Methyl alpha-D-glucopyranoside

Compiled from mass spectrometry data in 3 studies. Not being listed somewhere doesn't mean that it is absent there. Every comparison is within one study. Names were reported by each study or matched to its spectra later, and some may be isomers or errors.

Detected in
* liver (Homo sapiens) — 1 study
* blood serum (Mus musculus) — 1 study

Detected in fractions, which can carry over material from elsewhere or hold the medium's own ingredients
* reactor water, culture medium (microbial community) — 1 study